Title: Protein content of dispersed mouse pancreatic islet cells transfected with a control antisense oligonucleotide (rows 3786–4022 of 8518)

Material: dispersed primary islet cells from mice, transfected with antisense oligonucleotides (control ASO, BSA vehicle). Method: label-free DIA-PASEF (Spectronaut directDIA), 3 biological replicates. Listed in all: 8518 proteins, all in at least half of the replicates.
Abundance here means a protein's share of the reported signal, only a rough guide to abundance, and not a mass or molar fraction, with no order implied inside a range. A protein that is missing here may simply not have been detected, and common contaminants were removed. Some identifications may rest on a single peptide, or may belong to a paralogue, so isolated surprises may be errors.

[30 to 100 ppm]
{"gene": "Acat2", "protein_id": "Q8CAY6", "protein_name": "Acetyl-CoA acetyltransferase, cytosolic"}
{"gene": "Ada", "protein_id": "P03958", "protein_name": "Adenosine deaminase"}
{"gene": "Alg12", "protein_id": "Q8VDB2", "protein_name": "Dol-P-Man:Man(7)GlcNAc(2)-PP-Dol alpha-1,6-mannosyltransferase"}
{"gene": "Aoc3", "protein_id": "O70423", "protein_name": "Amine oxidase [copper-containing] 3"}
{"gene": "Arb2a", "protein_id": "Q3TNH5", "protein_name": "Cotranscriptional regulator ARB2A"}
{"gene": "Arhgap35", "protein_id": "Q91YM2", "protein_name": "Rho GTPase-activating protein 35"}
{"gene": "Arhgdib", "protein_id": "Q61599", "protein_name": "Rho GDP-dissociation inhibitor 2"}
{"gene": "Arl6ip1", "protein_id": "Q9JKW0", "protein_name": "ADP-ribosylation factor-like protein 6-interacting protein 1"}
{"gene": "B3GNT2", "protein_id": "Q9Z222", "protein_name": "N-acetyllactosaminide beta-1,3-N-acetylglucosaminyltransferase 2"}
{"gene": "Bcr", "protein_id": "Q6PAJ1", "protein_name": "Breakpoint cluster region protein"}
{"gene": "Blvrb", "protein_id": "Q923D2", "protein_name": "Flavin reductase (NADPH)"}
{"gene": "Bsdc1", "protein_id": "Q80Y55", "protein_name": "BSD domain-containing protein 1"}
{"gene": "C2cd2l", "protein_id": "Q80X80", "protein_name": "Phospholipid transfer protein C2CD2L"}
{"gene": "Capn5", "protein_id": "O08688", "protein_name": "Calpain-5"}
{"gene": "Cbx1", "protein_id": "P83917", "protein_name": "Chromobox protein homolog 1"}
{"gene": "Ccny", "protein_id": "Q8BGU5", "protein_name": "Cyclin-Y"}
{"gene": "Cdcp1", "protein_id": "Q5U462", "protein_name": "CUB domain-containing protein 1"}
{"gene": "Cebpz", "protein_id": "A0A0R4J046", "protein_name": "CCAAT/enhancer binding protein zeta"}
{"gene": "Ces1d", "protein_id": "Q8VCT4", "protein_name": "Carboxylesterase 1D"}
{"gene": "Ces2e", "protein_id": "Q8BK48", "protein_name": "Pyrethroid hydrolase Ces2e"}
{"gene": "Cfap418", "protein_id": "Q3UJP5", "protein_name": "Cilia- and flagella-associated protein 418"}
{"gene": "Chst12", "protein_id": "Q99LL3", "protein_name": "Carbohydrate sulfotransferase 12"}
{"gene": "Clta", "protein_id": "B1AWE0", "protein_name": "Clathrin light chain"}
{"gene": "Cnrip1", "protein_id": "Q5M8N0", "protein_name": "CB1 cannabinoid receptor-interacting protein 1"}
{"gene": "Coq10b", "protein_id": "Q3THF9", "protein_name": "Coenzyme Q-binding protein COQ10 homolog B, mitochondrial"}
{"gene": "Cpsf4", "protein_id": "B2LVG5", "protein_name": "Cleavage and polyadenylation specificity factor subunit 4"}
{"gene": "Crip2", "protein_id": "Q9DCT8", "protein_name": "Cysteine-rich protein 2"}
{"gene": "Cryzl1", "protein_id": "Q921W4", "protein_name": "Quinone oxidoreductase-like protein 1"}
{"gene": "Ctdp1", "protein_id": "Q7TSG2", "protein_name": "RNA polymerase II subunit A C-terminal domain phosphatase"}
{"gene": "Ctso", "protein_id": "Q8BM88", "protein_name": "Cathepsin O"}
{"gene": "Cttnbp2", "protein_id": "B9EJA2", "protein_name": "Cortactin-binding protein 2"}
{"gene": "Cwf19l1", "protein_id": "Q8CI33", "protein_name": "CWF19-like protein 1"}
{"gene": "Cyb5a", "protein_id": "P56395", "protein_name": "Cytochrome b5"}
{"gene": "Cyld", "protein_id": "Q80TQ2", "protein_name": "Ubiquitin carboxyl-terminal hydrolase CYLD"}
{"gene": "Cyp2j6", "protein_id": "O54750", "protein_name": "Cytochrome P450 2J6"}
{"gene": "Cyp4f39", "protein_id": "Q8BGU0", "protein_name": "Cytochrome P450, family 4, subfamily f, polypeptide 39"}
{"gene": "Dcaf1", "protein_id": "Q80TR8", "protein_name": "DDB1- and CUL4-associated factor 1"}
{"gene": "Dctn6", "protein_id": "Q9WUB4", "protein_name": "Dynactin subunit 6"}
{"gene": "Dennd2b", "protein_id": "Q924W7", "protein_name": "DENN domain-containing protein 2B"}
{"gene": "Depdc5", "protein_id": "P61460", "protein_name": "GATOR1 complex protein DEPDC5"}
{"gene": "Dgkd", "protein_id": "E9PUQ8", "protein_name": "Diacylglycerol kinase delta"}
{"gene": "Dhx36", "protein_id": "Q8VHK9", "protein_name": "ATP-dependent DNA/RNA helicase DHX36"}
{"gene": "Dio1", "protein_id": "Q61153", "protein_name": "Type I iodothyronine deiodinase"}
{"gene": "Dock9", "protein_id": "A0A1D5RMM1", "protein_name": "Dedicator of cytokinesis 9"}
{"gene": "Dpf2", "protein_id": "Q61103", "protein_name": "Zinc finger protein ubi-d4"}
{"gene": "Dpp8", "protein_id": "Q80YA7", "protein_name": "Dipeptidyl peptidase 8"}
{"gene": "Dr1", "protein_id": "Q91WV0", "protein_name": "Protein Dr1"}
{"gene": "Dtd2", "protein_id": "Q8BHA3", "protein_name": "D-aminoacyl-tRNA deacylase 2"}
{"gene": "Ecsit", "protein_id": "A0A0R4J174", "protein_name": "Evolutionarily conserved signaling intermediate in Toll pathway, mitochondrial"}
{"gene": "Elmo1", "protein_id": "Q8BPU7", "protein_name": "Engulfment and cell motility protein 1"}
{"gene": "Elmod2", "protein_id": "Q8BGF6", "protein_name": "ELMO domain-containing protein 2"}
{"gene": "Eloa", "protein_id": "Q8CB77", "protein_name": "Elongin-A"}
{"gene": "Elob", "protein_id": "P62869", "protein_name": "Elongin-B"}
{"gene": "Elp4", "protein_id": "Q9ER73", "protein_name": "Elongator complex protein 4"}
{"gene": "Emg1", "protein_id": "O35130", "protein_name": "Ribosomal RNA small subunit methyltransferase NEP1"}
{"gene": "Epdr1", "protein_id": "Q99M71", "protein_name": "Mammalian ependymin-related protein 1"}
{"gene": "Exoc5", "protein_id": "Q3TPX4", "protein_name": "Exocyst complex component 5"}
{"gene": "Exosc4", "protein_id": "Q921I9", "protein_name": "Exosome complex component RRP41"}
{"gene": "Exosc7", "protein_id": "Q9D0M0", "protein_name": "Exosome complex exonuclease RRP42"}
{"gene": "Ext1", "protein_id": "P97464", "protein_name": "Exostosin-1"}
{"gene": "F2", "protein_id": "P19221", "protein_name": "Prothrombin"}
{"gene": "Fdx1", "protein_id": "P46656", "protein_name": "Adrenodoxin, mitochondrial"}
{"gene": "Fut8", "protein_id": "Q9WTS2", "protein_name": "Alpha-(1,6)-fucosyltransferase"}
{"gene": "G6pc3", "protein_id": "Q6NSQ9", "protein_name": "Glucose-6-phosphatase 3"}
{"gene": "Gad1", "protein_id": "P48318", "protein_name": "Glutamate decarboxylase 1"}
{"gene": "Gadd45gip1", "protein_id": "Q9CR59", "protein_name": "Large ribosomal subunit protein mL64"}
{"gene": "Gbp6", "protein_id": "A0A0G2JDV3", "protein_name": "Guanylate-binding protein 6"}
{"gene": "Ggact", "protein_id": "Q923B0", "protein_name": "Gamma-glutamylaminecyclotransferase"}
{"gene": "Gltp", "protein_id": "Q9JL62", "protein_name": "Glycolipid transfer protein"}
{"gene": "Gnmt", "protein_id": "Q9QXF8", "protein_name": "Glycine N-methyltransferase"}
{"gene": "Gpr107", "protein_id": "Q8BUV8", "protein_name": "Protein GPR107"}
{"gene": "Gpr108", "protein_id": "Q91WD0", "protein_name": "Protein GPR108"}
{"gene": "Gstm4", "protein_id": "Q8R5I6", "protein_name": "Glutathione S-transferase Mu 4"}
{"gene": "H1f10", "protein_id": "A0A991ENW0", "protein_name": "H1.10 linker histone"}
{"gene": "Hax1", "protein_id": "O35387", "protein_name": "HCLS1-associated protein X-1"}
{"gene": "Hsd3b7", "protein_id": "Q9EQC1", "protein_name": "3 beta-hydroxysteroid dehydrogenase type 7"}
{"gene": "Ift74", "protein_id": "Q8BKE9", "protein_name": "Intraflagellar transport protein 74 homolog"}
{"gene": "Igbp1", "protein_id": "Q61249", "protein_name": "Immunoglobulin-binding protein 1"}
{"gene": "Immp1l", "protein_id": "Q9CQU8", "protein_name": "Mitochondrial inner membrane protease subunit 1"}
{"gene": "Inpp5b", "protein_id": "Q8K337", "protein_name": "Type II inositol 1,4,5-trisphosphate 5-phosphatase"}
{"gene": "Ints5", "protein_id": "Q8CHT3", "protein_name": "Integrator complex subunit 5"}
{"gene": "Kdelr2", "protein_id": "Q9CQM2", "protein_name": "ER lumen protein-retaining receptor 2"}
{"gene": "Keap1", "protein_id": "Q9Z2X8", "protein_name": "Kelch-like ECH-associated protein 1"}
{"gene": "Kin", "protein_id": "Q8K339", "protein_name": "DNA/RNA-binding protein KIN17"}
{"gene": "Lactb", "protein_id": "Q9EP89", "protein_name": "Serine beta-lactamase-like protein LACTB, mitochondrial"}
{"gene": "Lamtor4", "protein_id": "Q8CF66", "protein_name": "Ragulator complex protein LAMTOR4"}
{"gene": "Lars2", "protein_id": "Q8VDC0", "protein_name": "Probable leucine--tRNA ligase, mitochondrial"}
{"gene": "Lmtk2", "protein_id": "Q3TYD6", "protein_name": "Serine/threonine-protein kinase LMTK2"}
{"gene": "Lrrfip1", "protein_id": "Q3UZ39", "protein_name": "Leucine-rich repeat flightless-interacting protein 1"}
{"gene": "Map1lc3b", "protein_id": "Q9CQV6", "protein_name": "Microtubule-associated protein 1 light chain 3 beta"}
{"gene": "Mapk14", "protein_id": "P47811", "protein_name": "Mitogen-activated protein kinase 14"}
{"gene": "Mapk8ip3", "protein_id": "Q9ESN9", "protein_name": "C-Jun-amino-terminal kinase-interacting protein 3"}
{"gene": "Marchf5", "protein_id": "Q3KNM2", "protein_name": "E3 ubiquitin-protein ligase MARCHF5"}
{"gene": "Mcm2", "protein_id": "P97310", "protein_name": "DNA replication licensing factor MCM2"}
{"gene": "Med16", "protein_id": "Q6PGF3", "protein_name": "Mediator of RNA polymerase II transcription subunit 16"}
{"gene": "Mfn2", "protein_id": "Q80U63", "protein_name": "Mitofusin-2"}
{"gene": "Mlst8", "protein_id": "Q9DCJ1", "protein_name": "Target of rapamycin complex subunit LST8"}
{"gene": "Mlycd", "protein_id": "Q99J39", "protein_name": "Malonyl-CoA decarboxylase, mitochondrial"}
{"gene": "Mrpl17", "protein_id": "Q9D8P4", "protein_name": "Large ribosomal subunit protein bL17m"}
{"gene": "Mrpl46", "protein_id": "Q9EQI8", "protein_name": "Large ribosomal subunit protein mL46"}
{"gene": "Mrps17", "protein_id": "Q9CQE3", "protein_name": "Small ribosomal subunit protein uS17m"}
{"gene": "Mrps27", "protein_id": "Q8BK72", "protein_name": "Small ribosomal subunit protein mS27"}
{"gene": "Mtmr10", "protein_id": "Q7TPM9", "protein_name": "Myotubularin-related protein 10"}
{"gene": "Mylk", "protein_id": "Q6PDN3", "protein_name": "Myosin light chain kinase, smooth muscle"}
{"gene": "Myo5b", "protein_id": "P21271", "protein_name": "Unconventional myosin-Vb"}
{"gene": "Naa16", "protein_id": "Q9DBB4", "protein_name": "N-alpha-acetyltransferase 16, NatA auxiliary subunit"}
{"gene": "Ncbp2", "protein_id": "Q9CQ49", "protein_name": "Nuclear cap-binding protein subunit 2"}
{"gene": "Ndst1", "protein_id": "Q3UHN9", "protein_name": "Bifunctional heparan sulfate N-deacetylase/N-sulfotransferase 1"}
{"gene": "Ndufaf4", "protein_id": "Q9D1H6", "protein_name": "NADH dehydrogenase [ubiquinone] 1 alpha subcomplex assembly factor 4"}
{"gene": "Ndufaf6", "protein_id": "A2AIL4", "protein_name": "NADH dehydrogenase (ubiquinone) complex I, assembly factor 6"}
{"gene": "Nherf2", "protein_id": "A0A0R4IZX2", "protein_name": "Na(+)/H(+) exchange regulatory cofactor NHE-RF"}
{"gene": "Nhp2", "protein_id": "Q9CRB2", "protein_name": "H/ACA ribonucleoprotein complex subunit 2"}
{"gene": "Nlrx1", "protein_id": "Q3TL44", "protein_name": "NLR family member X1"}
{"gene": "Nrde2", "protein_id": "Q80XC6", "protein_name": "Nuclear exosome regulator NRDE2"}
{"gene": "Nubpl", "protein_id": "Q9CWD8", "protein_name": "Iron-sulfur cluster transfer protein NUBPL"}
{"gene": "Nudt10/Nudt11", "protein_id": "P0C027", "protein_name": "Diphosphoinositol polyphosphate phosphohydrolase 3-alpha"}
{"gene": "Osbpl1a", "protein_id": "Q91XL9", "protein_name": "Oxysterol-binding protein-related protein 1"}
{"gene": "Otulin", "protein_id": "Q3UCV8", "protein_name": "Ubiquitin thioesterase otulin"}
{"gene": "Oxnad1", "protein_id": "Q8VE38", "protein_name": "Oxidoreductase NAD-binding domain-containing protein 1"}
{"gene": "P4htm", "protein_id": "Q8BG58", "protein_name": "Transmembrane prolyl 4-hydroxylase"}
{"gene": "Parg", "protein_id": "O88622", "protein_name": "Poly(ADP-ribose) glycohydrolase"}
{"gene": "Parp12", "protein_id": "Q8BZ20", "protein_name": "Protein mono-ADP-ribosyltransferase PARP12"}
{"gene": "Parp14", "protein_id": "Q2EMV9", "protein_name": "Protein mono-ADP-ribosyltransferase PARP14"}
{"gene": "Parva", "protein_id": "Q9EPC1", "protein_name": "Alpha-parvin"}
{"gene": "Pcdh1", "protein_id": "F7BJK1", "protein_name": "Protocadherin 1"}
{"gene": "Pex1", "protein_id": "Q5BL07", "protein_name": "Peroxisomal ATPase PEX1"}
{"gene": "Pex5l", "protein_id": "D3YYH0", "protein_name": "Peroxisomal biogenesis factor 5-like"}
{"gene": "Pex7", "protein_id": "P97865", "protein_name": "Peroxisomal targeting signal 2 receptor"}
{"gene": "Phf3", "protein_id": "B2RQG2", "protein_name": "PHD finger protein 3"}
{"gene": "Pi4k2b", "protein_id": "Q8CBQ5", "protein_name": "Phosphatidylinositol 4-kinase type 2-beta"}
{"gene": "Pikfyve", "protein_id": "Q9Z1T6", "protein_name": "1-phosphatidylinositol 3-phosphate 5-kinase"}
{"gene": "Plod1", "protein_id": "Q9R0E2", "protein_name": "Procollagen-lysine,2-oxoglutarate 5-dioxygenase 1"}
{"gene": "Poglut3", "protein_id": "G5E897", "protein_name": "Protein O-glucosyltransferase 3"}
{"gene": "Pomgnt1", "protein_id": "Q91X88", "protein_name": "Protein O-linked-mannose beta-1,2-N-acetylglucosaminyltransferase 1"}
{"gene": "Ppip5k1", "protein_id": "A2ARP1", "protein_name": "Inositol hexakisphosphate and diphosphoinositol-pentakisphosphate kinase 1"}
{"gene": "Ppl", "protein_id": "G5E898", "protein_name": "Periplakin"}
{"gene": "Ppm1h", "protein_id": "Q3UYC0", "protein_name": "Protein phosphatase 1H"}
{"gene": "Ppp1r9b", "protein_id": "Q6R891", "protein_name": "Neurabin-2"}
{"gene": "Prkci", "protein_id": "Q62074", "protein_name": "Protein kinase C iota type"}
{"gene": "Prkra", "protein_id": "Q9WTX2", "protein_name": "Interferon-inducible double-stranded RNA-dependent protein kinase activator A"}
{"gene": "Prp4k", "protein_id": "Q61136", "protein_name": "Serine/threonine-protein kinase PRP4 homolog"}
{"gene": "Pten", "protein_id": "A0A024QYR9", "protein_name": "Phosphatidylinositol 3,4,5-trisphosphate 3-phosphatase and dual-specificity protein phosphatase PTEN"}
{"gene": "Pus10", "protein_id": "Q9D3U0", "protein_name": "tRNA pseudouridine synthase Pus10"}
{"gene": "Pym1", "protein_id": "Q8CHP5", "protein_name": "Partner of Y14 and mago"}
{"gene": "Rab43", "protein_id": "Q8CG50", "protein_name": "Ras-related protein Rab-43"}
{"gene": "Rabep1", "protein_id": "O35551", "protein_name": "Rab GTPase-binding effector protein 1"}
{"gene": "Ralgapb", "protein_id": "A2ACC6", "protein_name": "Ral GTPase activating protein, beta subunit (non-catalytic)"}
{"gene": "Ranbp9", "protein_id": "P69566", "protein_name": "Ran-binding protein 9"}
{"gene": "Rbm6", "protein_id": "S4R1W5", "protein_name": "RNA binding motif protein 6"}
{"gene": "Rcor3", "protein_id": "A0A0A6YXM5", "protein_name": "REST corepressor 3"}
{"gene": "Rgs7", "protein_id": "O54829", "protein_name": "Regulator of G-protein signaling 7"}
{"gene": "Rimoc1", "protein_id": "Q8BR90", "protein_name": "RAB7A-interacting MON1-CCZ1 complex subunit 1"}
{"gene": "Rngtt", "protein_id": "O55236", "protein_name": "mRNA-capping enzyme"}
{"gene": "Rpp25l", "protein_id": "Q99JH1", "protein_name": "Ribonuclease P protein subunit p25-like protein"}
{"gene": "Rpp30", "protein_id": "O88796", "protein_name": "Ribonuclease P protein subunit p30"}
{"gene": "Samd9l", "protein_id": "E9PX59", "protein_name": "Sterile alpha motif domain containing 9-like"}
{"gene": "Sardh", "protein_id": "Q99LB7", "protein_name": "Sarcosine dehydrogenase, mitochondrial"}
{"gene": "Sat2", "protein_id": "Q6P8J2", "protein_name": "Thialysine N-epsilon-acetyltransferase"}
{"gene": "Sbno1", "protein_id": "Q689Z5", "protein_name": "Protein strawberry notch homolog 1"}
{"gene": "Sec14l1", "protein_id": "A8Y5H7", "protein_name": "SEC14-like protein 1"}
{"gene": "Sfrp5", "protein_id": "Q9WU66", "protein_name": "Secreted frizzled-related protein 5"}
{"gene": "Sgsh", "protein_id": "Q9EQ08", "protein_name": "Heparan N-sulfatase"}
{"gene": "Shfl", "protein_id": "Q8CAK3", "protein_name": "Shiftless antiviral inhibitor of ribosomal frameshifting protein homolog"}
{"gene": "Sin3a", "protein_id": "Q60520", "protein_name": "Paired amphipathic helix protein Sin3a"}
{"gene": "Slc25a29", "protein_id": "Q8BL03", "protein_name": "Mitochondrial basic amino acids transporter"}
{"gene": "Slc25a32", "protein_id": "Q8BMG8", "protein_name": "Solute carrier family 25 member 32"}
{"gene": "Slc25a51", "protein_id": "Q5HZI9", "protein_name": "Mitochondrial nicotinamide adenine dinucleotide transporter SLC25A51"}
{"gene": "Slc2a13", "protein_id": "Q3UHK1", "protein_name": "Proton myo-inositol cotransporter"}
{"gene": "Slc35b3", "protein_id": "Q922Q5", "protein_name": "Adenosine 3'-phospho 5'-phosphosulfate transporter 2"}
{"gene": "Smpd1", "protein_id": "Q04519", "protein_name": "Sphingomyelin phosphodiesterase"}
{"gene": "Snf8", "protein_id": "Q9CZ28", "protein_name": "Vacuolar-sorting protein SNF8"}
{"gene": "Snrpb2", "protein_id": "Q9CQI7", "protein_name": "U2 small nuclear ribonucleoprotein B''"}
{"gene": "Snx15", "protein_id": "Q91WE1", "protein_name": "Sorting nexin-15"}
{"gene": "Son", "protein_id": "Q9QX47", "protein_name": "Protein SON"}
{"gene": "Spart", "protein_id": "Q8R1X6", "protein_name": "Spartin"}
{"gene": "Spns1", "protein_id": "Q8R0G7", "protein_name": "Protein spinster homolog 1"}
{"gene": "Sptlc1", "protein_id": "O35704", "protein_name": "Serine palmitoyltransferase 1"}
{"gene": "Sptlc2", "protein_id": "P97363", "protein_name": "Serine palmitoyltransferase 2"}
{"gene": "Sri", "protein_id": "Q6P069", "protein_name": "Sorcin"}
{"gene": "Srsf4", "protein_id": "Q8VE97", "protein_name": "Serine/arginine-rich splicing factor 4"}
{"gene": "Stag1", "protein_id": "Q9D3E6", "protein_name": "Cohesin subunit SA-1"}
{"gene": "Stk16", "protein_id": "O88697", "protein_name": "Serine/threonine-protein kinase 16"}
{"gene": "Stk38l", "protein_id": "Q7TSE6", "protein_name": "Serine/threonine-protein kinase 38-like"}
{"gene": "Strn", "protein_id": "O55106", "protein_name": "Striatin"}
{"gene": "Sun1", "protein_id": "Q9D666", "protein_name": "SUN domain-containing protein 1"}
{"gene": "Tab1", "protein_id": "Q8CF89", "protein_name": "TGF-beta-activated kinase 1 and MAP3K7-binding protein 1"}
{"gene": "Tamm41", "protein_id": "Q3TUH1", "protein_name": "Phosphatidate cytidylyltransferase, mitochondrial"}
{"gene": "Tcf25", "protein_id": "Q8R3L2", "protein_name": "Ribosome quality control complex subunit TCF25"}
{"gene": "Tcirg1", "protein_id": "Q9JHF5", "protein_name": "V-type proton ATPase subunit a"}
{"gene": "Tefm", "protein_id": "Q5SSK3", "protein_name": "Transcription elongation factor, mitochondrial"}
{"gene": "Tf", "protein_id": "Q921I1", "protein_name": "Serotransferrin"}
{"gene": "Tgm2", "protein_id": "P21981", "protein_name": "Protein-glutamine gamma-glutamyltransferase 2"}
{"gene": "Thoc5", "protein_id": "Q8BKT7", "protein_name": "THO complex subunit 5 homolog"}
{"gene": "Tma7", "protein_id": "Q8K003", "protein_name": "Translation machinery-associated protein 7"}
{"gene": "Tmem102", "protein_id": "Q3UPR7", "protein_name": "Transmembrane protein 102"}
{"gene": "Tmem260", "protein_id": "Q8BMD6", "protein_name": "Protein O-mannosyl-transferase TMEM260"}
{"gene": "Tmem9b", "protein_id": "Q9JJR8", "protein_name": "Transmembrane protein 9B"}
{"gene": "Tmod1", "protein_id": "P49813", "protein_name": "Tropomodulin-1"}
{"gene": "Tns3", "protein_id": "Q5SSZ5", "protein_name": "Tensin-3"}
{"gene": "Tpk1", "protein_id": "Q9R0M5", "protein_name": "Thiamine pyrophosphokinase 1"}
{"gene": "Trappc1", "protein_id": "Q5NCF2", "protein_name": "Trafficking protein particle complex subunit 1"}
{"gene": "Trappc9", "protein_id": "Q3U0M1", "protein_name": "Trafficking protein particle complex subunit 9"}
{"gene": "Trio", "protein_id": "Q0KL02", "protein_name": "Triple functional domain protein"}
{"gene": "Trmt11", "protein_id": "E9QKG3", "protein_name": "tRNA (guanine(10)-N(2))-methyltransferase homolog"}
{"gene": "Trmt1l", "protein_id": "A2RSY6", "protein_name": "tRNA (guanine(27)-N(2))-dimethyltransferase"}
{"gene": "Trmt2a", "protein_id": "Q8BNV1", "protein_name": "tRNA (uracil-5-)-methyltransferase homolog A"}
{"gene": "Tsc22d1", "protein_id": "D3Z0V7", "protein_name": "TSC22 domain family protein 1"}
{"gene": "Tspan31", "protein_id": "Q9CQ88", "protein_name": "Tetraspanin-31"}
{"gene": "Ttc39a", "protein_id": "A2ACP1", "protein_name": "Tetratricopeptide repeat protein 39A"}
{"gene": "Ttr", "protein_id": "P07309", "protein_name": "Transthyretin"}
{"gene": "Tubg1", "protein_id": "P83887", "protein_name": "Tubulin gamma-1 chain"}
{"gene": "Uba7", "protein_id": "Q9DBK7", "protein_name": "Ubiquitin-like modifier-activating enzyme 7"}
{"gene": "Ube2d2", "protein_id": "P62838", "protein_name": "Ubiquitin-conjugating enzyme E2 D2"}
{"gene": "Ube4b", "protein_id": "Q9ES00", "protein_name": "Ubiquitin conjugation factor E4 B"}
{"gene": "Uhrf2", "protein_id": "Q7TMI3", "protein_name": "E3 ubiquitin-protein ligase UHRF2"}
{"gene": "Unc119", "protein_id": "Q9Z2R6", "protein_name": "Protein unc-119 homolog A"}
{"gene": "Uqcr11", "protein_id": "Q9CPX8", "protein_name": "Cytochrome b-c1 complex subunit 10"}
{"gene": "Urb2", "protein_id": "E9Q7L1", "protein_name": "URB2 ribosome biogenesis 2 homolog (S. cerevisiae)"}
{"gene": "Usp34", "protein_id": "Q6ZQ93", "protein_name": "Ubiquitin carboxyl-terminal hydrolase 34"}
{"gene": "Vrk3", "protein_id": "Q8K3G5", "protein_name": "Serine/threonine-protein kinase VRK3"}
{"gene": "Vti1a", "protein_id": "O89116", "protein_name": "Vesicle transport through interaction with t-SNAREs homolog 1A"}
{"gene": "Wdr13", "protein_id": "Q91V09", "protein_name": "WD repeat-containing protein 13"}
{"gene": "Wdr47", "protein_id": "Q8CGF6", "protein_name": "WD repeat-containing protein 47"}
{"gene": "Wdr59", "protein_id": "Q8C0M0", "protein_name": "GATOR2 complex protein WDR59"}
{"gene": "Wdr81", "protein_id": "Q5ND34", "protein_name": "WD repeat-containing protein 81"}
{"gene": "Wtap", "protein_id": "E0CYH0", "protein_name": "Pre-mRNA-splicing regulator WTAP"}
{"gene": "Yipf3", "protein_id": "Q3UDR8", "protein_name": "Protein YIPF3"}
{"gene": "Zbtb8os", "protein_id": "B2KGA7", "protein_name": "Protein archease"}
{"gene": "Zc3h7b", "protein_id": "F8VPP8", "protein_name": "Zinc finger CCCH type containing 7B"}
{"gene": "Zc3hav1l", "protein_id": "Q8BFR1", "protein_name": "Zinc finger CCCH-type antiviral protein 1-like"}
{"gene": "Zfand1", "protein_id": "Q8BFR6", "protein_name": "AN1-type zinc finger protein 1"}

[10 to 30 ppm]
{"gene": "Adss1", "accession": "P28650", "protein_name": "Adenylosuccinate synthetase isozyme 1"}
{"gene": "Cryba2", "accession": "Q9JJV1", "protein_name": "Beta-crystallin A2"}
{"gene": "Exoc6", "accession": "A0A5F8MPW8", "protein_name": "Exocyst complex component"}
{"gene": "Naa10", "accession": "Q9QY36", "protein_name": "N-alpha-acetyltransferase 10"}
{"gene": "Pdpr", "accession": "Q7TSQ8", "protein_name": "Pyruvate dehydrogenase phosphatase regulatory subunit, mitochondrial"}
{"gene": "Tsc2", "accession": "Q3UHB2", "protein_name": "TSC complex subunit 2"}